== Chlorocebus sabaeus CPSF2, Cleavage and polyadenylation specificity factor subunit 2 ==

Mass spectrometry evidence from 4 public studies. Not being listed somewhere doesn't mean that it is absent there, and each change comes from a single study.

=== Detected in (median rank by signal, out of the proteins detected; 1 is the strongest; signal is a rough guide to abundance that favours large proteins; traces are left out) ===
- Vero E6 cells; #1300 of 5100 (2 studies, 880 to 1600)
- Vero E6 cells (Chlorocebus sabaeus with Severe acute respiratory syndrome coronavirus 2); #1200 of 4400 (3 studies, 1000 to 1800)
- COS-7 cells; #2300 of 7900 (1 study)